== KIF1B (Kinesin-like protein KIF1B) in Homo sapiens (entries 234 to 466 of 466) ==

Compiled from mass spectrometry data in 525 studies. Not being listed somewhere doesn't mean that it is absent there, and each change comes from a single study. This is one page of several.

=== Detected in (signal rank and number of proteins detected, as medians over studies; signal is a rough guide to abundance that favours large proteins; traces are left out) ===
- lymphoma cell lines: no. 4200 of 9100 (1 study)
- SK-OV-3 cells: no. 3000 of 4800 (1 study)
- Caco-2 cells (Homo sapiens with Severe acute respiratory syndrome coronavirus 2): no. 3500 of 6300 (2 studies, 1800 to 5200)
- articular chondrocytes: no. 3700 of 7200 (1 study)
- liver spheroids: no. 3400 of 5900 (1 study)
- 293T cells (Homo sapiens with Severe acute respiratory syndrome coronavirus 2): no. 3800 of 7600 (1 study)
- pancreatic islets: no. 3000 of 4700 (1 study)
- WM239A cells: no. 3700 of 7200 (1 study)
- U1 cells (Homo sapiens with Human immunodeficiency virus 1): no. 3500 of 6400 (1 study)
- 293T cells: no. 3800 of 7600 (1 study)
- colon organoids: no. 3200 of 5400 (2 studies, 1700 to 4800)
- endothelial cells: no. 2900 of 4300 (1 study)
- Jurkat cells: no. 3600 of 6500 (7 studies, 1000 to 4100)
- blood platelets: no. 2800 of 4100 (1 study)
- HLE-B3 cells: no. 3000 of 4600 (1 study)
- mammary epithelial and breast cancer cell lines: no. 2900 of 4300 (1 study)
- A549 cells (Homo sapiens with Influenza B virus): no. 3300 of 5300 (1 study)
- HEK293 Flp-In cells: no. 4100 of 8400 (1 study)
- adrenal gland: no. 3700 of 6900 (2 studies, 3500 to 3900)
- PC-3 cells: no. 3800 of 7200 (4 studies, 1600 to 4100)
- gastric cancer cell lines: no. 3900 of 7500 (1 study)
- luminal progenitor cells: no. 3400 of 5800 (1 study)
- HEL92.1.7 cells: no. 3400 of 5800 (1 study)
- Huh7 cells: no. 3900 of 7600 (7 studies, 2300 to 4600)
- EA.hy926 cells: no. 4000 of 7900 (2 studies, 3800 to 4200)
- pelvis bone marrow: no. 3300 of 5500 (1 study)
- OPM-2 cells: no. 4100 of 8100 (1 study)
- KG-1 cells: no. 3500 of 6000 (1 study)
- UT-7 cells: no. 3500 of 5900 (1 study)
- OV231 cells: no. 3900 of 7200 (1 study)
- trophoblast stem cells: no. 3300 of 5200 (2 studies, 2800 to 3800)
- SW1990 cells: no. 3800 of 7000 (1 study)
- liver sinusoidal endothelial cells: no. 3800 of 6800 (1 study)
- skeletal muscle: no. 3300 of 5100 (1 study)
- valve interstitial cells: no. 4000 of 7600 (1 study)
- dental pulp stem cells: no. 3000 of 4400 (1 study)
- cortical organoids: no. 3200 of 4800 (1 study)
- Huh1 cells: no. 3500 of 5900 (2 studies, 2100 to 5000)
- glioblastoma cells: no. 3900 of 7200 (3 studies, 3400 to 4400)
- Huh7 cells (Homo sapiens with MERS coronavirus): no. 3800 of 6900 (1 study)
- prostate cancer cells: no. 4200 of 8400 (2 studies, 3200 to 5300)
- glioma stem cells: no. 4300 of 8500 (2 studies, 3200 to 5300)
- induced pluripotent stem cells: no. 4100 of 7900 (8 studies, middle half 2900 to 4800)
- microglia: no. 4000 of 7200 (1 study)
- SNU-387 cells: no. 3700 of 6300 (2 studies, 2500 to 4900)
- Huh7 cells (Homo sapiens with Severe acute respiratory syndrome coronavirus 2): no. 4100 of 7600 (1 study)
- cardiac organoids: no. 3800 of 6600 (1 study)
- skin tumor: no. 3800 of 6500 (1 study)
- HUVEC-CS cells: no. 3600 of 5900 (1 study)
- dermal fibroblasts: no. 3700 of 6200 (4 studies, 2700 to 5100)
- T-ALL cells: no. 4100 of 7500 (1 study)
- aortic smooth muscle cells: no. 3400 of 5300 (1 study)
- MEG-01 cells: no. 4100 of 7300 (2 studies, 3300 to 4900)
- hESC-derived organoids: no. 4000 of 7200 (1 study)
- iPSC-derived cardiomyocytes: no. 3900 of 6500 (3 studies, 2800 to 4200)
- kidney tubules: no. 3400 of 5000 (1 study)
- esophagus: no. 3700 of 5900 (2 studies, 3500 to 3900)
- white matter: no. 4000 of 6900 (1 study)
- iPSC-derived dopaminergic neurons: no. 4500 of 8800 (1 study)
- prostate cancer organoids: no. 4100 of 7100 (1 study)
- Huh7 cells (Homo sapiens with SARS coronavirus): no. 3900 of 6500 (1 study)
- germinal vesicle oocytes: no. 3800 of 6000 (1 study)
- KURAMOCHI cells: no. 3500 of 5100 (1 study)
- bone marrow mesenchymal stromal cells: no. 3700 of 5800 (1 study)
- 22Rv1 cells: no. 3500 of 5100 (1 study)
- pancreatic cancer cells: no. 4100 of 7000 (2 studies, 3300 to 5000)
- DU145 cells: no. 3900 of 6200 (2 studies, 3800 to 4000)
- midbrain organoids: no. 3900 of 6300 (1 study)
- A2780 cells: no. 4300 of 7600 (2 studies)
- SW1463 cells: no. 4700 of 8600 (1 study)
- blastocyst: no. 3800 of 5800 (1 study)
- cancer cell lines: no. 4200 of 6900 (2 studies, 3900 to 4500)
- OVCAR-8 cells: no. 4000 of 6000 (1 study)
- MCF10A cells: no. 4400 of 7400 (3 studies, 3900 to 4700)
- liver metastasis: no. 4300 of 7000 (1 study)
- SEM cells: no. 4700 of 8100 (1 study)
- A431 cells: no. 4700 of 8000 (2 studies, 4600 to 4800)
- BLM cells: no. 4600 of 7700 (1 study)
- CD8+ CAR-T cells: no. 4300 of 6400 (1 study)
- skin organoid epidermis: no. 4600 of 7100 (1 study)
- hepatic stellate cells: no. 4400 of 6400 (1 study)
- iPSC-derived cardiac cells: no. 4500 of 6800 (1 study)
- SK-MEL-2 cells: no. 4500 of 6600 (1 study)
- DAOY cells: no. 4600 of 7000 (1 study)
- GSC456 glioblastoma stem cells: no. 4700 of 7000 (1 study)
- CD34+ hematopoietic stem/progenitor cells: no. 4700 of 7000 (1 study)
- T-REx-293 cells: no. 5300 of 8900 (1 study)
- retinal pigment epithelium: no. 4900 of 7100 (1 study)
- Merkel cell carcinoma xenograft tumor (Homo sapiens with Mus musculus): no. 6000 of 11000 (1 study)
- SK-MEL-147 cells: no. 5400 of 8000 (1 study)
- ovarian tumor: no. 5500 of 8100 (2 studies, 4900 to 6100)
- NCI-H660 cells: no. 6200 of 9500 (1 study)

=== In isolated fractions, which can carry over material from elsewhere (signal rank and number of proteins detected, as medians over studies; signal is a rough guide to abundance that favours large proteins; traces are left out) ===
- RS4;11 cells, cell surface: no. 360 of 2600 (1 study)
- N/TERT keratinocytes, cell surface: no. 510 of 2800 (1 study)
- HEK293T cells, lysosomes: no. 600 of 2700 (1 study)
- A549 cells, late endosomes (Homo sapiens with Influenza A virus): no. 1100 of 7200 (1 study)
- fibroblasts, cytosol: no. 1100 of 6100 (1 study)
- fibroblasts, cytosol (Homo sapiens with Murine respirovirus): no. 1100 of 5900 (1 study)
- fibroblasts, organelles (Homo sapiens with Murine respirovirus): no. 1300 of 6700 (1 study)
- fibroblasts, organelles: no. 1400 of 6700 (1 study)
- Huh7 cells, cytoplasm: no. 1400 of 5700 (1 study)

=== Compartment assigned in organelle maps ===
- nucleus (UniProt gives cytoplasm and cytoskeleton): U2OS cells, CFBE41o- cells
- cytosol: NCI-H1975 cells, NCI-H2009 cells

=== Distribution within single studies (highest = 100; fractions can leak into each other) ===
- MDA-MB-157 cells 100, SUM149PT cells 71, CAL-51 cells 65, BT-20 cells 65, down to HCC1143 cells 43
- HCC2157 cells 100, MDA-MB-231 cells 85, MDA-MB-453 cells 78, MDA-MB-468 cells 74, down to SUM185PE cells 52
- SET-2 cells 100, Mono-Mac-6 cells 84, HEL92.1.7 cells 70, UT-7 cells 68, down to SD-1 cells 38
- SH-4 cells 100, A375 cells 88, SK-MEL-1 cells 73, G-361 cells 63, down to SK-MEL-3 cells 44
- MHH-CALL-2 cells 100, HAL-01 cells 88, KOPN-8 cells 85, CCRF-HSB-2 cells 62, down to MOLT-13 cells 19
- adipocytes 100, white adipose tissue 77, stromal vascular fraction 36
- HLF cells 100, HuH-6 cells 95, HLE cells 84, Huh7 cells 71, down to PH5CH hepatocytes 44
- fractions of HEK293T cells: whole 100, microsomes 64, REEP5-positive ER membrane vesicles 53

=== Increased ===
- triple-negative breast tumor vs matched adjacent non-tumor tissue [surgically resected breast tissue from patients with triple-negative breast cancer]: 1.6× (n=9)
- day 43 vs day 0 of differentiation [human cerebral organoids derived from stem cells]: 1.5× (n=4)
- day 70 vs day 0 of differentiation [human cerebral organoids derived from stem cells]: 1.6× (n=4)
- day 120 vs day 0 of differentiation [human cerebral organoids derived from stem cells]: 1.4× (n=4)
- embryoid bodies vs iPSCs [embryoid bodies differentiated from human hi12 iPSCs vs human hi12 induced pluripotent stem cells]: 1.4× (n=3)
- gefitinib-resistant HCC827/GR vs parental HCC827 [human HCC827 lung adenocarcinoma cells]: 2.1× (n=3)
- TGFB1 (10 ng/mL, 48 h) vs untreated [human HCCLM3 hepatocellular carcinoma cells]: 2.2× (n=3)
- chronic heat stress 39 °C for 4 days vs 37 °C, wild type [human HEK293T cells]: 1.9× (n=3)
- MG132 vs DMSO in complete medium [human HEK293T cells]: 2.8× (n=4)
- elesclomol with CuCl2 vs vehicle (DMSO) [human HT-1080 fibrosarcoma cells]: 1.5× (n=3)
- induced hepatocytes vs iPSCs, both control [induced hepatocytes differentiated from human iPSCs in culture vs human induced pluripotent stem cells]: 1.5× (n=5)
- Ngn2-induced neurons (18 days) vs hiPSCs [human hiPSC-derived Ngn2-induced neurons vs human hiPSCs]: 6.7× (n=2)
- day 1 vs day 0 of neuronal differentiation [H9 human embryonic stem cells differentiating into induced neurons by NGN2 induction]: 1.4× (n=2)
- day 2 vs day 0 of neuronal differentiation [H9 human embryonic stem cells differentiating into induced neurons by NGN2 induction]: 1.6× (n=2)
- day 4 vs day 0 of neuronal differentiation [H9 human embryonic stem cells differentiating into induced neurons by NGN2 induction]: 1.5× (n=2)
- day 6 vs day 0 of neuronal differentiation [H9 human embryonic stem cells differentiating into induced neurons by NGN2 induction]: 1.6× (n=2); this study has 3 more such comparisons
- day 7 of neuronal induction vs undifferentiated iPSCs [human iPSC-derived cells carrying doxycycline-inducible NGN2, cultured feeder-free]: 1.5× (n=3)
- day 14 of neuronal induction vs undifferentiated iPSCs [human iPSC-derived cells carrying doxycycline-inducible NGN2, cultured feeder-free]: 1.6× (n=3)
- day 5 vs day 3 of doxycycline-induced NGN3 differentiation [human NGN3-inducible iPSC-derived neurons (NGN3m line) differentiated in culture]: 1.8× (n=3)
- heat shock (3 h recovery) vs mock shock [NP-40-soluble proteins of human K562 cells]: 1.4× (n=3)
- hepatocellular carcinoma tumor vs adjacent non-tumor tissue [liver tissue from patients with hepatocellular carcinoma]: 2.5× (n=124)
- day 10 vs day 1 of differentiation, without IGF1 [primary human myotubes differentiated in culture from skeletal muscle myoblasts in serum-free medium]: 1.7× (n=4)
- 5 uM brequinar (7 days) vs DMSO [human PaTu-8902 pancreatic cancer cells]: 1.5× (n=3)
- doxycycline-induced EWSR1-FLI1 knockdown vs untreated [human RD-ES Ewing sarcoma cells with doxycycline-inducible EWSR1-FLI1 shRNA]: 1.6× (n=3)
- day 18 vs day 0 of neuronal induction, 2D culture [human ReNcell neural stem cells differentiated into neurons]: 1.3× (n=2)
- 12 h after enzymatic dissociation vs undissociated monolayer [human induced pluripotent stem cell-derived retinal pigment epithelium monolayers]: 1.5× (n=3)
- 48 h after enzymatic dissociation vs undissociated monolayer [human induced pluripotent stem cell-derived retinal pigment epithelium monolayers]: 1.5× (n=3)

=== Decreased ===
- PeS-9 (4 µM, 48 h) vs DMSO vehicle [human 22Rv1 prostate cancer cells]: 1.7× (n=3)
- 22Rv1 prostate cancer cells vs benign RWPE-1 cells, both in MEM [human 22Rv1 prostate cancer cells vs human RWPE-1 benign prostate epithelial cells]: 2× (n=3)
- EBV infection (2 days) vs uninfected [primary B cells isolated from human peripheral blood and cultured]: 1.4× (n=3)
- prototypic OROV BeAn infection vs mock [brain organoids derived from human induced pluripotent stem cells]: 2× (n=3)
- novel reassortant OROV infection vs mock [brain organoids derived from human induced pluripotent stem cells]: 2.2× (n=3)
- cortical organoids (IDMA medium) vs undifferentiated iPSCs [10-week cortical organoids differentiated from human induced pluripotent stem cells vs human induced pluripotent stem cells (UCLiOO017-A-1 line)]: quantified only in iPSC (n=3)
- 120 days of differentiation vs undifferentiated stem cells [human neocortex-derived neuroepithelial stem cell cultures]: 2.3× (n=2)
- doxycycline-induced SPG7 E409Q vs uninduced (DMSO) [human HEK cells with inducible His-tagged SPG7]: 1.5× (n=5)
- LYSET knockout vs wild type [lysosomes purified from human HEK293T cells]: 3× (n=3)
- HNF4A DNA-binding domain deletion vs wild type, at day 9 [hepatic progenitor cells (day 9 of differentiation) derived from human embryonic stem cells]: 1.6× (n=4)
- narciclasine (24 h) vs DMSO [human HMC3 microglial cells]: 1.8× (n=3)
- Torin2 (24 h) vs DMSO [human HMC3 microglial cells]: 1.9× (n=3)
- Zika virus infection vs mock, in empty-vector control cells [human Huh7.5 hepatoma cells transduced with lentivirus]: 2.4× (n=4)
- H1N1 (MOI 5, 48 h) vs mock infection [human iPSC-derived (KOLF2.1J) neurons differentiated for 21 days]: 2.2× (n=3)
- H1N1 (MOI 5, 5 days) vs mock infection [human iPSC-derived (KOLF2.1J) neurons differentiated for 21 days]: 2× (n=3)
- HSV-1 (MOI 0.1, 5 days) vs mock infection [human iPSC-derived (KOLF2.1J) neurons differentiated for 21 days]: 2.2× (n=3)
- HSV-1 (MOI 1, 5 days) vs mock infection [human iPSC-derived (KOLF2.1J) neurons differentiated for 21 days]: 2.5× (n=3)
- day 7 of differentiation vs day 0 iPSCs [human Ff-I01 iPSCs differentiated into hepatocyte-like cells in 2D culture]: 1.5× (n=3)
- day 17 of differentiation vs day 0 iPSCs [human Ff-I01 iPSCs differentiated into hepatocyte-like cells in 2D culture]: 1.9× (n=2)
- chronic BRAF-inhibitor resistant vs parental, both DMSO-treated [human K029A melanoma cells]: 2.1× (n=3)
- imatinib-resistant ImR vs parental K562, both drug-free [human K562 chronic myeloid leukemia cells and their imatinib-resistant derivative ImR]: 1.3× (n=4)
- MALAT1 knockdown vs negative control [human LM3 hepatocellular carcinoma cells]: 1.6× (n=3)
- LNCaP prostate cancer cells vs benign RWPE-1 cells, both in MEM [human LNCaP prostate cancer cells vs human RWPE-1 benign prostate epithelial cells]: 2.3× (n=3)
- compound T (48 h) vs DMSO [human LNCaP cells]: 1.8× (n=3)
- 10 µM TBBPA vs DMSO (8 days) [in vitro differentiated human SGBS adipocytes]: 1.8× (n=4)

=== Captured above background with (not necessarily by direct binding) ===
- EIF4A2-BirA-FLAG BioID vs empty BirA-FLAG BioID [human cells expressing BirA-FLAG fusion proteins, biotin-labelled proteins]: quantified only in EIF4A2 BirA (n=2)
- EIF4A2-BirA-FLAG BioID vs EGFP-BirA-FLAG BioID [human cells expressing BirA-FLAG fusion proteins, biotin-labelled proteins]: 18× (n=2)
- RAF1 catalytic domain-TurboID vs GFP-TurboID, both serum starved for 20 h [streptavidin pull-downs of biotinylated proteins from human cells with doxycycline-inducible TurboID fusions]: 2.1× (n=3)
- RAF1 catalytic domain-TurboID vs GFP-TurboID, both amino acid starved for 30 min [streptavidin pull-downs of biotinylated proteins from human cells with doxycycline-inducible TurboID fusions]: 2.5× (n=3)
- FLAG-TurboID-UPF1 vs FLAG-TurboID alone, in SMG7 knockout cells with SMG5 knockdown [streptavidin pull-downs of biotinylated proteins from human Flp-In T-REx 293 cells expressing FLAG-TurboID constructs]: quantified only in UPF1 KO+SMG5 KD (n=3)
- FLAG-SCRIB pull-down vs control pull-down [anti-FLAG pull-downs from human HEK293T cells]: 120× (n=9)
- TRMT112-BirA* pull-down vs BirA* alone [BioID streptavidin pull-downs from human HEK293T cells]: 4.1× (n=5)
- TRMT112-BirA* pull-down vs eGFP-BirA* [BioID streptavidin pull-downs from human HEK293T cells]: 3.7× (n=5)
- lysosomal APEX2 (LAMP1) vs cytosolic APEX2 (NES) [streptavidin pull-downs of APEX2-biotinylated proteins from human HEK293T cells]: 4× (n=3)
- late endosome/lysosome APEX2 (LAMTOR1) vs cytosolic APEX2 (NES) [streptavidin pull-downs of APEX2-biotinylated proteins from human HEK293T cells]: 2.4× (n=3)
- BioID1-LRRK2 pull-down vs BioID1 tag alone [BioID1 streptavidin pull-downs from human HEK293T cells]: 17× (n=8)
- BioID2-LRRK2 pull-down vs BioID2 tag alone [BioID2 streptavidin pull-downs from human HEK293T cells]: 23× (n=9)
- miniTurbo-LRRK2 pull-down vs miniTurbo tag alone [miniTurbo streptavidin pull-downs from human HEK293T cells]: 12× (n=8)
- biotin-poly(I:C) pull-down vs control beads [streptavidin bead pull-downs from human HEK293T cell lysate]: quantified only in poly(I:C) (n=4)
- MCL1 pull-down vs control IgG, in control siRNA cells [immunoprecipitates from human U2OS cells]: 4.3× (n=3)
- MCL1 pull-down vs control IgG, in HUWE1 siRNA cells [immunoprecipitates from human U2OS cells]: 3.6× (n=3)

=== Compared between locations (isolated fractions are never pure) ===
- late vs early endosomes, infected without amphotericin B [Homo sapiens A549 cells]: 3× higher (n=3)
- primary adipocytes vs stromal vascular fraction [Homo sapiens]: 2.3× higher (n=7)
- nucleus vs cytosol, resting cells [Homo sapiens CD4+ T cells]: 4.3× lower (n=3)
- membrane/organelle fraction vs cytosol, resting cells [Homo sapiens CD4+ T cells]: 3.2× lower (n=3)
- microsomes vs cell lysate [human HEK293T cells expressing cleavable epitope-tagged REEP5]: 1.7× lower (n=3)
- HLE cells vs PH5CH hepatocytes [Homo sapiens]: 1.9× higher (n=3)
- HT-29 cells vs iPSCs [Homo sapiens]: 1.6× higher (n=3)
- CD44-negative GLAST-negative oligodendrocyte-like cells vs CD44-positive GLAST-positive astrocyte-like cells [sorted cells of the IDH1-mutant astrocytoma-derived line LGG275 after growth factor withdrawal]: 2× lower (n=3)
- low-density vs normal-density neutrophils, both after surgery [Homo sapiens]: 6× higher (n=4)
- nucleus vs whole cell input [human neural stem cells]: 1.8× lower (n=4)
- nucleus vs cytosol [human neural stem cells]: 1.8× lower (n=4)
- RKO cells vs iPSCs [Homo sapiens]: 1.4× higher (n=3)
- fibroblast-like synoviocytes vs mesenchymal stromal cells [Homo sapiens]: 2× lower (n=5)
- whole adipose tissue vs stromal vascular fraction [Homo sapiens]: 2.2× higher (n=7)

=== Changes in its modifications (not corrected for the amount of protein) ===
- K1773 acetylation (O60333): MS-275 (3 µM, 24 h) vs untreated [human HAP1 cells]: 1.4× higher (n=3)
- S1057 phosphorylation (O60333): activation for 6 h vs unstimulated [human Jurkat T cells]: 2× lower (n=3)
- S1057 phosphorylation (O60333): activation for 18 h vs unstimulated [human Jurkat T cells]: 1.9× lower (n=3)
- S1057 phosphorylation (O60333): brigatinib (2.5 µM, 1 h) vs untreated [human OVCAR-8 ovarian cancer cells]: 1.8× lower (n=3)
- S1057 phosphorylation (O60333): brigatinib (2.5 µM, 24 h) vs untreated [human OVCAR-8 ovarian cancer cells]: 1.7× lower (n=3)
- S1057 phosphorylation (O60333): GLP-1 (100 nM) vs buffer with 10 mM glucose [human pancreatic islets from an organ donor]: 2.1× lower (n=4)
- S1057 phosphorylation (O60333): semaglutide (100 nM) vs buffer with 10 mM glucose [human pancreatic islets from an organ donor]: 2.1× lower (n=4)
- S1057 phosphorylation (O60333): 2 µM rosiglitazone vs solvent control [differentiated human SGBS adipocytes at day 12]: 1.5× higher (n=4)
- S1057 phosphorylation (O60333): differentiated adipocytes (solvent) vs preadipocytes [differentiated human SGBS adipocytes at day 12 vs human SGBS preadipocytes]: 2.5× higher (n=4)
- S1057 phosphorylation (O60333): SCF (8 min) vs untreated [human skin-derived mast cells cultured from skin]: 2.1× lower (n=3)
- S1057 phosphorylation (O60333): SCF (30 min) vs untreated [human skin-derived mast cells cultured from skin]: 2.5× lower (n=3)
- S1057 phosphorylation (O60333): SCF (8 min) vs untreated [human skin-derived mast cells cultured from foreskin tissue]: 2.1× lower (n=3)
- S1057 phosphorylation (O60333): SCF (30 min) vs untreated [human skin-derived mast cells cultured from foreskin tissue]: 2.5× lower (n=3)
- S1057 phosphorylation (O60333): 4 days vs 0 min of differentiation [human pluripotent stem cells differentiating into cerebral organoids]: 2.4× higher (n=4)
- S1057 phosphorylation (O60333): 8 days vs 0 min of differentiation [human pluripotent stem cells differentiating into cerebral organoids]: 3.2× higher (n=4)
- S1057 phosphorylation (O60333): MRTX1257 (72 h) vs DMSO [human SW837 colorectal cancer cells]: 1.7× lower (n=4)
- S1211 phosphorylation (O60333): 10% serum (10 min) vs untreated [human ML-1 cells]: 6.8× lower (n=4)
- S1416 phosphorylation (O60333): 10% serum (10 min) vs untreated [human DLD-1 cells]: 2× lower (n=4)
- S1454 phosphorylation (O60333): cisplatin for 24 h vs untreated, V5-CT45 cells [human OVCAR5 ovarian cancer cells]: 1.7× lower (n=4)
- S1454 phosphorylation (O60333): USP7 inhibitor (4 h) vs untreated [human retinal pigment epithelial cells]: 1.5× lower (n=2)
- S1454 phosphorylation (O60333): 2 µM rosiglitazone vs solvent control [differentiated human SGBS adipocytes at day 12]: quantified only in rosiglitazone (n=4)
- S1454 phosphorylation (O60333): differentiated adipocytes (solvent) vs preadipocytes [differentiated human SGBS adipocytes at day 12 vs human SGBS preadipocytes]: quantified only in preadipocytes (n=4)
- S1454 phosphorylation (O60333): 4 days vs 0 min of differentiation [human pluripotent stem cells differentiating into cerebral organoids]: 1.4× higher (n=4)
- S1454 phosphorylation (O60333): 8 days vs 0 min of differentiation [human pluripotent stem cells differentiating into cerebral organoids]: 1.9× higher (n=4)
- S1454 phosphorylation (O60333): MRTX1257 (72 h) vs DMSO [human SW837 colorectal cancer cells]: 2× lower (n=4)
- S1487 phosphorylation (O60333): 2 µM rosiglitazone vs solvent control [differentiated human SGBS adipocytes at day 12]: 4.9× higher (n=4)
- S1487 phosphorylation (O60333): 4 days vs 0 min of differentiation [human pluripotent stem cells differentiating into cerebral organoids]: 3.4× higher (n=4)
- S1487 phosphorylation (O60333): 8 days vs 0 min of differentiation [human pluripotent stem cells differentiating into cerebral organoids]: 5.5× higher (n=4)
- S1487 phosphorylation (O60333): MRTX1257 (72 h) vs DMSO [human SW837 colorectal cancer cells]: 2× lower (n=4)
- S1605 phosphorylation (O60333): activation for 6 h vs unstimulated [human Jurkat T cells]: 2.2× lower (n=3)
- S1641 phosphorylation (O60333): 10% serum (10 min) vs untreated [human HaCaT cells]: 4.5× higher (n=4)
- S1641 phosphorylation (O60333): 10% serum (10 min) vs untreated [human ML-1 cells]: 4.8× higher (n=4)
- S1645 phosphorylation (O60333): MRTX1257 (24 h) vs DMSO [human MIA PaCa-2 pancreatic cancer cells]: 1.4× higher (n=4)
- S1645 phosphorylation (O60333): brigatinib (2.5 µM, 1 h) vs untreated [human OVCAR-8 ovarian cancer cells]: 3.3× lower (n=3)
- S1645 phosphorylation (O60333): brigatinib (2.5 µM, 24 h) vs untreated [human OVCAR-8 ovarian cancer cells]: 4.4× lower (n=3)
- S1655 phosphorylation (O60333): kinase-dead DYRK1A(K188R)-SFB vs wild-type DYRK1A-SFB overexpression [human RPE-1 retinal pigment epithelial cells]: 1.7× higher (n=4)
- S1659 phosphorylation (O60333): 10% serum (10 min) vs untreated [human cardiac myocytes (HCM) in culture]: 3.3× lower (n=4)
- S1659 phosphorylation (O60333): 10% serum (10 min) vs untreated [human HaCaT cells]: 2.1× lower (n=4)
- S1659 phosphorylation (O60333): 10% serum (10 min) vs untreated [human ML-1 cells]: 2.4× lower (n=4)
- S649 phosphorylation (O60333): 10% serum (10 min) vs untreated [human cardiac myocytes (HCM) in culture]: 17× higher (n=4)